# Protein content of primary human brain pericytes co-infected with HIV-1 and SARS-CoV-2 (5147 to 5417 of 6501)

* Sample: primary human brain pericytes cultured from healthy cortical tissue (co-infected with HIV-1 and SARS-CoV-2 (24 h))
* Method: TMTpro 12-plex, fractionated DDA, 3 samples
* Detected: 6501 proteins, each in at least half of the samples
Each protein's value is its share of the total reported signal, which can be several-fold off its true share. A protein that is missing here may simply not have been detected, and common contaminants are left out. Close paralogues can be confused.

5147. PAK4 – Serine/threonine-protein kinase PAK 4 | 7.4 ppm
5148. BNIP3L – BCL2/adenovirus E1B 19 kDa protein-interacting protein 3-like | 7.4 ppm
5149. SLC35A1 – CMP-sialic acid transporter | 7.4 ppm
5150. KIN – DNA/RNA-binding protein KIN17 | 7.4 ppm
5151. NF2 – Merlin | 7.4 ppm
5152. MED14 – Mediator of RNA polymerase II transcription subunit 14 | 7.4 ppm
5153. GMEB1 – Glucocorticoid modulatory element-binding protein 1 | 7.4 ppm
5154. ENOSF1 – Mitochondrial enolase superfamily member 1 | 7.4 ppm
5155. PRKAR1B – cAMP-dependent protein kinase type I-beta regulatory subunit | 7.4 ppm
5156. CYB561A3 – Lysosomal membrane ascorbate-dependent ferrireductase CYB561A3 | 7.4 ppm
5157. CDK6 – Cyclin-dependent kinase 6 | 7.4 ppm
5158. SLC12A6 – Solute carrier family 12 member 6 | 7.4 ppm
5159. LMCD1 – LIM and cysteine-rich domains protein 1 | 7.4 ppm
5160. MFSD5 – Molybdate-anion transporter | 7.4 ppm
5161. PIK3CA – Phosphatidylinositol 4,5-bisphosphate 3-kinase catalytic subunit alpha isoform | 7.4 ppm
5162. OSBPL11 – Oxysterol-binding protein-related protein 11 | 7.3 ppm
5163. HDAC7 – Histone deacetylase 7 | 7.3 ppm
5164. CACTIN – Splicing factor Cactin | 7.3 ppm
5165. APTX – Aprataxin | 7.3 ppm
5166. SLC26A2 – Sulfate transporter | 7.3 ppm
5167. ZNF706 – Zinc finger protein 706 | 7.3 ppm
5168. ASF1B – Histone chaperone ASF1B | 7.3 ppm
5169. RELL1 – RELT-like protein 1 | 7.3 ppm
5170. SELENOH – Selenoprotein H | 7.3 ppm
5171. ESS2 – Splicing factor ESS-2 homolog | 7.3 ppm
5172. MTERF3 – Transcription termination factor 3, mitochondrial | 7.3 ppm
5173. DCAF1 – DDB1- and CUL4-associated factor 1 | 7.3 ppm
5174. CRYL1 – Lambda-crystallin homolog | 7.3 ppm
5175. MAPKAP1 – Target of rapamycin complex 2 subunit MAPKAP1 | 7.3 ppm
5176. TMED3 – Transmembrane emp24 domain-containing protein 3 | 7.2 ppm
5177. TGFBR1 – TGF-beta receptor type-1 | 7.2 ppm
5178. SLC35A2 – UDP-galactose translocator | 7.2 ppm
5179. HAUS7 – HAUS augmin-like complex subunit 7 | 7.2 ppm
5180. DVL2 – Segment polarity protein dishevelled homolog DVL-2 | 7.2 ppm
5181. MOB2 – MOB kinase activator 2 | 7.2 ppm
5182. PDXP – Chronophin | 7.2 ppm
5183. MCL1 – Induced myeloid leukemia cell differentiation protein Mcl-1 | 7.2 ppm
5184. SMDT1 – Essential MCU regulator, mitochondrial | 7.2 ppm
5185. KCT2 – Keratinocyte-associated transmembrane protein 2 | 7.2 ppm
5186. ACAD8 – Isobutyryl-CoA dehydrogenase, mitochondrial | 7.2 ppm
5187. LRWD1 – Leucine-rich repeat and WD repeat-containing protein 1 | 7.2 ppm
5188. SIRT2 – NAD-dependent protein deacetylase sirtuin-2 | 7.2 ppm
5189. CPNE8 – Copine-8 | 7.2 ppm
5190. N4BP1 – NEDD4-binding protein 1 | 7.2 ppm
5191. ZNF618 – Zinc finger protein 618 | 7.2 ppm
5192. YBEY – Endoribonuclease YbeY | 7.2 ppm
5193. DYM – Dymeclin | 7.2 ppm
5194. PPIL2 – RING-type E3 ubiquitin-protein ligase PPIL2 | 7.2 ppm
5195. DVL1 – Segment polarity protein dishevelled homolog DVL-1 | 7.2 ppm
5196. NUDT12 – NAD-capped RNA hydrolase NUDT12 | 7.2 ppm
5197. CFAP20 – Cilia- and flagella-associated protein 20 | 7.2 ppm
5198. MBIP – MAP3K12-binding inhibitory protein 1 | 7.2 ppm
5199. TFEB – Transcription factor EB | 7.1 ppm
5200. FMNL2 – Formin-like protein 2 | 7.1 ppm
5201. NMRAL1 – NmrA-like family domain-containing protein 1 | 7.1 ppm
5202. S100A3 – Protein S100-A3 | 7.1 ppm
5203. GGA1 – ADP-ribosylation factor-binding protein GGA1 | 7.1 ppm
5204. GLMN – Glomulin | 7.1 ppm
5205. PPP3CB – Serine/threonine-protein phosphatase 2B catalytic subunit beta isoform | 7.1 ppm
5206. SMG1 – Serine/threonine-protein kinase SMG1 | 7.1 ppm
5207. RAB11A – Ras-related protein Rab-11A | 7.1 ppm
5208. CHAC2 – Glutathione-specific gamma-glutamylcyclotransferase 2 | 7.1 ppm
5209. TANGO2 – Transport and Golgi organization protein 2 homolog | 7.1 ppm
5210. C2orf69 – Mitochondrial protein C2orf69 | 7.1 ppm
5211. CNST – Consortin | 7.1 ppm
5212. RAB6B – Ras-related protein Rab-6B | 7.1 ppm
5213. TMEM164 – Transmembrane protein 164 | 7 ppm
5214. KIAA1191 – Putative monooxygenase p33MONOX | 7 ppm
5215. MRM3 – rRNA methyltransferase 3, mitochondrial | 7 ppm
5216. PIGG – GPI ethanolamine phosphate transferase 2, catalytic subunit | 7 ppm
5217. ANAPC1 – Anaphase-promoting complex subunit 1 | 7 ppm
5218. ORC4 – Origin recognition complex subunit 4 | 7 ppm
5219. SARDH – Sarcosine dehydrogenase, mitochondrial | 7 ppm
5220. TLE5 – TLE family member 5 | 7 ppm
5221. ATXN3 – Ataxin-3 | 7 ppm
5222. VPS26C – Vacuolar protein sorting-associated protein 26C | 7 ppm
5223. PRKRIP1 – PRKR-interacting protein 1 | 6.9 ppm
5224. KIF2C – Kinesin-like protein KIF2C | 6.9 ppm
5225. SENP8 – Sentrin-specific protease 8 | 6.9 ppm
5226. FOXRED1 – FAD-dependent oxidoreductase domain-containing protein 1 | 6.9 ppm
5227. TIMM17A – Mitochondrial import inner membrane translocase subunit Tim17-A | 6.9 ppm
5228. RABGAP1L – Rab GTPase-activating protein 1-like | 6.9 ppm
5229. ATL1 – Atlastin-1 | 6.9 ppm
5230. SYNGR1 – Synaptogyrin-1 | 6.9 ppm
5231. PGS1 – CDP-diacylglycerol--glycerol-3-phosphate 3-phosphatidyltransferase, mitochondrial | 6.9 ppm
5232. AVL9 – Late secretory pathway protein AVL9 homolog | 6.9 ppm
5233. MYO18B – Unconventional myosin-XVIIIb | 6.9 ppm
5234. EMC4 – ER membrane protein complex subunit 4 | 6.9 ppm
5235. PANK2 – Pantothenate kinase 2, mitochondrial | 6.9 ppm
5236. CMYA5 – Cardiomyopathy-associated protein 5 | 6.9 ppm
5237. FRA10AC1 – Protein FRA10AC1 | 6.8 ppm
5238. THEM4 – Acyl-coenzyme A thioesterase THEM4 | 6.8 ppm
5239. PTER – N-acetyltaurine hydrolase | 6.8 ppm
5240. LRRC57 – Leucine-rich repeat-containing protein 57 | 6.8 ppm
5241. ZNF845 – Zinc finger protein 845 | 6.8 ppm
5242. SYNJ2 – Synaptojanin-2 | 6.8 ppm
5243. SNX33 – Sorting nexin-33 | 6.8 ppm
5244. PIP4P1 – Type 1 phosphatidylinositol 4,5-bisphosphate 4-phosphatase | 6.8 ppm
5245. COQ6 – Ubiquinone biosynthesis monooxygenase COQ6, mitochondrial | 6.8 ppm
5246. LRRC1 – Leucine-rich repeat-containing protein 1 | 6.8 ppm
5247. DCBLD1 – Discoidin, CUB and LCCL domain-containing protein 1 | 6.8 ppm
5248. ALS2 – Alsin | 6.8 ppm
5249. PIP5K1C – Phosphatidylinositol 4-phosphate 5-kinase type-1 gamma | 6.8 ppm
5250. PET100 – Protein PET100 homolog, mitochondrial | 6.7 ppm
5251. RIPOR1 – Rho family-interacting cell polarization regulator 1 | 6.7 ppm
5252. CCDC150 – Coiled-coil domain-containing protein 150 | 6.7 ppm
5253. KIF15 – Kinesin-like protein KIF15 | 6.7 ppm
5254. USP13 – Ubiquitin carboxyl-terminal hydrolase 13 | 6.7 ppm
5255. R3HDM4 – R3H domain-containing protein 4 | 6.7 ppm
5256. UBE2J2 – Ubiquitin-conjugating enzyme E2 J2 | 6.7 ppm
5257. ARL2BP – ADP-ribosylation factor-like protein 2-binding protein | 6.7 ppm
5258. NUDT3 – Diphosphoinositol polyphosphate phosphohydrolase 1 | 6.7 ppm
5259. WDR59 – GATOR2 complex protein WDR59 | 6.7 ppm
5260. SGF29 – SAGA-associated factor 29 | 6.7 ppm
5261. ASAP3 – Arf-GAP with SH3 domain, ANK repeat and PH domain-containing protein 3 | 6.7 ppm
5262. SCRN3 – Secernin-3 | 6.7 ppm
5263. PXMP2 – Peroxisomal membrane protein 2 | 6.6 ppm
5264. UBE2F – NEDD8-conjugating enzyme UBE2F | 6.6 ppm
5265. HELZ – Probable helicase with zinc finger domain | 6.6 ppm
5266. BLTP3B – Bridge-like lipid transfer protein family member 3B | 6.6 ppm
5267. INTS14 – Integrator complex subunit 14 | 6.6 ppm
5268. UNC13B – Protein unc-13 homolog B | 6.6 ppm
5269. NAALADL2 – Inactive N-acetylated-alpha-linked acidic dipeptidase-like protein 2 | 6.6 ppm
5270. PCDH9 – Protocadherin-9 | 6.6 ppm
5271. NUDT6 – Nucleoside diphosphate-linked moiety X motif 6 | 6.6 ppm
5272. TAF9 – Transcription initiation factor TFIID subunit 9 | 6.6 ppm
5273. HPSE – Heparanase | 6.6 ppm
5274. UBP1 – Upstream-binding protein 1 | 6.6 ppm
5275. ARHGAP21 – Rho GTPase-activating protein 21 | 6.6 ppm
5276. RNF2 – E3 ubiquitin-protein ligase RING2 | 6.6 ppm
5277. XPO6 – Exportin-6 | 6.6 ppm
5278. CDH4 – Cadherin-4 | 6.6 ppm
5279. POLR3GL – DNA-directed RNA polymerase III subunit RPC7-like | 6.5 ppm
5280. CDCA8 – Borealin | 6.5 ppm
5281. STXBP4 – Syntaxin-binding protein 4 | 6.5 ppm
5282. IFT140 – Intraflagellar transport protein 140 homolog | 6.5 ppm
5283. IFT25 – Intraflagellar transport protein 25 homolog | 6.5 ppm
5284. EVC – EvC complex member EVC | 6.5 ppm
5285. TCP11L1 – T-complex protein 11-like protein 1 | 6.5 ppm
5286. NUDT4B – Diphosphoinositol polyphosphate phosphohydrolase NUDT4B | 6.5 ppm
5287. WIPI1 – WD repeat domain phosphoinositide-interacting protein 1 | 6.5 ppm
5288. RBMXL1 – RNA binding motif protein, X-linked-like-1 | 6.4 ppm
5289. IL1R1 – Interleukin-1 receptor type 1 | 6.4 ppm
5290. SMC5 – Structural maintenance of chromosomes protein 5 | 6.4 ppm
5291. VPS72 – Vacuolar protein sorting-associated protein 72 homolog | 6.4 ppm
5292. RPS6KB1 – Ribosomal protein S6 kinase beta-1 | 6.4 ppm
5293. ALDH1A2 – Retinal dehydrogenase 2 | 6.4 ppm
5294. TATDN3 – Deoxyribonuclease TATDN3 | 6.4 ppm
5295. AGO3 – Protein argonaute-3 | 6.4 ppm
5296. DCAF5 – DDB1- and CUL4-associated factor 5 | 6.4 ppm
5297. POLR3D – DNA-directed RNA polymerase III subunit RPC4 | 6.4 ppm
5298. ARAF – Serine/threonine-protein kinase A-Raf | 6.4 ppm
5299. FBXL19 – F-box/LRR-repeat protein 19 | 6.4 ppm
5300. SLC30A5 – Proton-coupled zinc antiporter SLC30A5 | 6.4 ppm
5301. LRIF1 – Ligand-dependent nuclear receptor-interacting factor 1 | 6.4 ppm
5302. RPF1 – Ribosome production factor 1 | 6.4 ppm
5303. DXO – Decapping and exoribonuclease protein | 6.4 ppm
5304. CLEC16A – Protein CLEC16A | 6.4 ppm
5305. LTBP3 – Latent-transforming growth factor beta-binding protein 3 | 6.4 ppm
5306. FYN – Tyrosine-protein kinase Fyn | 6.4 ppm
5307. SLC4A2 – Anion exchange protein 2 | 6.4 ppm
5308. NVL – Nuclear valosin-containing protein-like | 6.3 ppm
5309. MACROD1 – ADP-ribose glycohydrolase MACROD1 | 6.3 ppm
5310. CACUL1 – CDK2-associated and cullin domain-containing protein 1 | 6.3 ppm
5311. OTUD7B – OTU domain-containing protein 7B | 6.3 ppm
5312. SPC24 – Kinetochore protein Spc24 | 6.3 ppm
5313. BACC1 – BPTF-associated chromatin complex component 1 | 6.3 ppm
5314. ZNF592 – Zinc finger protein 592 | 6.3 ppm
5315. ITCH – E3 ubiquitin-protein ligase Itchy homolog | 6.3 ppm
5316. HDAC5 – Histone deacetylase 5 | 6.3 ppm
5317. LGALS7 – Galectin-7 | 6.3 ppm
5318. PTPN6 – Tyrosine-protein phosphatase non-receptor type 6 | 6.2 ppm
5319. TRUB2 – Pseudouridylate synthase TRUB2, mitochondrial | 6.2 ppm
5320. TMCC1 – Transmembrane and coiled-coil domains protein 1 | 6.2 ppm
5321. CASC3 – Protein CASC3 | 6.2 ppm
5322. GIGYF1 – GRB10-interacting GYF protein 1 | 6.2 ppm
5323. TRAPPC2L – Trafficking protein particle complex subunit 2-like protein | 6.2 ppm
5324. DDX49 – Probable ATP-dependent RNA helicase DDX49 | 6.2 ppm
5325. WNT5A – Protein Wnt-5a | 6.2 ppm
5326. DCAF13 – DDB1- and CUL4-associated factor 13 | 6.2 ppm
5327. HSPA1L – Heat shock 70 kDa protein 1-like | 6.2 ppm
5328. DAGLB – Diacylglycerol lipase-beta | 6.2 ppm
5329. TP53BP2 – Apoptosis-stimulating of p53 protein 2 | 6.2 ppm
5330. NOMO3 – BOS complex subunit NOMO3 | 6.1 ppm
5331. EPB41L5 – Band 4.1-like protein 5 | 6.1 ppm
5332. B3GALT6 – Beta-1,3-galactosyltransferase 6 | 6.1 ppm
5333. MINDY3 – Ubiquitin carboxyl-terminal hydrolase MINDY-3 | 6.1 ppm
5334. ZBTB16 – Zinc finger and BTB domain-containing protein 16 | 6.1 ppm
5335. FAM133B – Protein FAM133B | 6.1 ppm
5336. ZNF384 – Zinc finger protein 384 | 6.1 ppm
5337. QTRT1 – Queuine tRNA-ribosyltransferase catalytic subunit 1 | 6.1 ppm
5338. IRAK4 – Interleukin-1 receptor-associated kinase 4 | 6.1 ppm
5339. NANP – N-acylneuraminate-9-phosphatase | 6.1 ppm
5340. VSIG10L – V-set and immunoglobulin domain-containing protein 10-like | 6.1 ppm
5341. TUBAL3 – Tubulin alpha chain-like 3 | 6.1 ppm
5342. USF2 – Upstream stimulatory factor 2 | 6.1 ppm
5343. SBNO1 – Protein strawberry notch homolog 1 | 6.1 ppm
5344. PPP1R14B – Protein phosphatase 1 regulatory subunit 14B | 6.1 ppm
5345. FDX2 – Ferredoxin-2, mitochondrial | 6.1 ppm
5346. FBXW11 – F-box/WD repeat-containing protein 11 | 6.1 ppm
5347. UBL3 – Ubiquitin-like protein 3 | 6.1 ppm
5348. BMP2K – BMP-2-inducible protein kinase | 6.1 ppm
5349. TTI1 – TELO2-interacting protein 1 homolog | 6.1 ppm
5350. P3H2 – Prolyl 3-hydroxylase 2 | 6.1 ppm
5351. LDB1 – LIM domain-binding protein 1 | 6.1 ppm
5352. KNTC1 – Kinetochore-associated protein 1 | 6.1 ppm
5353. PI4KB – Phosphatidylinositol 4-kinase beta | 6.1 ppm
5354. FCHO2 – F-BAR domain only protein 2 | 6 ppm
5355. TCN2 – Transcobalamin-2 | 6 ppm
5356. TBC1D24 – TBC1 domain family member 24 | 6 ppm
5357. SAP30L – Histone deacetylase complex subunit SAP30L | 6 ppm
5358. CHD8 – Chromodomain-helicase-DNA-binding protein 8 | 6 ppm
5359. ITFG2 – KICSTOR complex protein ITFG2 | 6 ppm
5360. GPR180 – Integral membrane protein GPR180 | 6 ppm
5361. TLE1 – Transducin-like enhancer protein 1 | 6 ppm
5362. NFATC2IP – NFATC2-interacting protein | 6 ppm
5363. P4HTM – Transmembrane prolyl 4-hydroxylase | 6 ppm
5364. HYCC1 – Hyccin | 6 ppm
5365. KDM4B – Lysine-specific demethylase 4B | 5.9 ppm
5366. LYST – Lysosomal-trafficking regulator | 5.9 ppm
5367. RAPGEF1 – Rap guanine nucleotide exchange factor 1 | 5.9 ppm
5368. NCK2 – Cytoplasmic protein NCK2 | 5.9 ppm
5369. CIAO3 – Cytosolic iron-sulfur assembly component 3 | 5.9 ppm
5370. ZNF428 – Zinc finger protein 428 | 5.9 ppm
5371. ACAD10 – Acyl-CoA dehydrogenase family member 10 | 5.9 ppm
5372. TPST1 – Protein-tyrosine sulfotransferase 1 | 5.9 ppm
5373. HSP90AA2P – Heat shock protein HSP 90-alpha A2 | 5.9 ppm
5374. MON1B – Vacuolar fusion protein MON1 homolog B | 5.9 ppm
5375. SHROOM1 – Protein Shroom1 | 5.9 ppm
5376. PDK2 – [Pyruvate dehydrogenase (acetyl-transferring)] kinase isozyme 2, mitochondrial | 5.8 ppm
5377. PPP3R1 – Calcineurin subunit B type 1 | 5.8 ppm
5378. KIAA0930 – Uncharacterized protein KIAA0930 | 5.8 ppm
5379. MORC2 – ATPase MORC2 | 5.8 ppm
5380. KTI12 – Protein KTI12 homolog | 5.8 ppm
5381. MT-CYB – Cytochrome b | 5.8 ppm
5382. SMG8 – Nonsense-mediated mRNA decay factor SMG8 | 5.8 ppm
5383. AP1G2 – AP-1 complex subunit gamma-like 2 | 5.8 ppm
5384. MARK2 – Serine/threonine-protein kinase MARK2 | 5.8 ppm
5385. MYO1D – Unconventional myosin-Id | 5.8 ppm
5386. SIPA1 – Signal-induced proliferation-associated protein 1 | 5.8 ppm
5387. TRAF3IP1 – TRAF3-interacting protein 1 | 5.8 ppm
5388. HPS6 – BLOC-2 complex member HPS6 | 5.8 ppm
5389. ALG3 – Dol-P-Man:Man(5)GlcNAc(2)-PP-Dol alpha-1,3-mannosyltransferase | 5.8 ppm
5390. FERMT1 – Fermitin family homolog 1 | 5.7 ppm
5391. ZFP36L1 – mRNA decay activator protein ZFP36L1 | 5.7 ppm
5392. INO80 – Chromatin-remodeling ATPase INO80 | 5.7 ppm
5393. LAGE3 – EKC/KEOPS complex subunit LAGE3 | 5.7 ppm
5394. TTC27 – Tetratricopeptide repeat protein 27 | 5.7 ppm
5395. CDCP1 – CUB domain-containing protein 1 | 5.7 ppm
5396. TRIP13 – Pachytene checkpoint protein 2 homolog | 5.7 ppm
5397. B4GALT4 – Beta-1,4-galactosyltransferase 4 | 5.7 ppm
5398. MYO1F – Unconventional myosin-If | 5.7 ppm
5399. USP32 – Ubiquitin carboxyl-terminal hydrolase 32 | 5.7 ppm
5400. NADK – NAD kinase | 5.7 ppm
5401. PCIF1 – mRNA (2'-O-methyladenosine-N(6)-)-methyltransferase | 5.7 ppm
5402. NSMCE4A – Non-structural maintenance of chromosomes element 4 homolog A | 5.7 ppm
5403. UNC93B1 – Protein unc-93 homolog B1 | 5.7 ppm
5404. KCTD21 – BTB/POZ domain-containing protein KCTD21 | 5.7 ppm
5405. PCYOX1L – Prenylcysteine oxidase 1-like | 5.7 ppm
5406. INO80C – INO80 complex subunit C | 5.7 ppm
5407. ITGB3 – Integrin beta-3 | 5.7 ppm
5408. CERCAM – Inactive glycosyltransferase 25 family member 3 | 5.6 ppm
5409. PINX1 – PIN2/TERF1-interacting telomerase inhibitor 1 | 5.6 ppm
5410. COL1A2 – Collagen alpha-2(I) chain | 5.6 ppm
5411. GNA12 – Guanine nucleotide-binding protein subunit alpha-12 | 5.6 ppm
5412. IFITM3 – Interferon-induced transmembrane protein 3 | 5.6 ppm
5413. RIC8B – Chaperone Ric-8B | 5.6 ppm
5414. TSKU – Tsukushi | 5.6 ppm
5415. ORC3 – Origin recognition complex subunit 3 | 5.6 ppm
5416. ARK2N – Protein ARK2N | 5.6 ppm
5417. XXYLT1 – Xyloside xylosyltransferase 1 | 5.6 ppm